## Laminin subunit beta-1 (LanB1), Drosophila melanogaster [P11046]

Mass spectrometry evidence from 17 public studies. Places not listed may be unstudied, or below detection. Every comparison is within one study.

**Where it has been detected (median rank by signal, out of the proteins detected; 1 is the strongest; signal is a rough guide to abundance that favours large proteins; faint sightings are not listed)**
  female reproductive tract	rank 130 of 1700 (1 study)
  male accessory gland	rank 150 of 1500 (1 study)
  testis	rank 560 of 5700 (1 study)
  head	rank 630 of 4600 (4 studies, 200 to 1200)
  whole body	rank 600 of 3100 (3 studies, 420 to 870)
  flight muscle	rank 510 of 2200 (1 study)
  midgut	rank 540 of 2400 (1 study)
  prepupa	rank 980 of 6900 (1 study)
  larva	rank 860 of 5100 (2 studies, 740 to 970)
  trachea	rank 420 of 700 (1 study)
  S2R+ cells	rank 2900 of 4300 (1 study)

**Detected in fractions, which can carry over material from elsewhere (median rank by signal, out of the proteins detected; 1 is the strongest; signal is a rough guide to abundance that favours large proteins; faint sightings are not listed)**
  S2 cells, lipid droplets	rank 660 of 4100 (1 study)

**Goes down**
  whole third instar Drosophila melanogaster larvae; heterozygous dilp1 mutation vs mtDNA mutator alone: 1.5x (n=4)

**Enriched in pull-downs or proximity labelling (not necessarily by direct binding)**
  co-immunoprecipitates from Drosophila melanogaster tissue; Sickie co-immunoprecipitation vs mCherry control: quantified only in Sickie pull-down (n=3)
  biotinylated proteins pulled down from larval hemolymph of Drosophila melanogaster expressing a biotin ligase in the fat body; Golgi Mgat2-TurboID vs cytosolic V5-TurboID: quantified only in Golgi Mgat2-TurboID (n=3)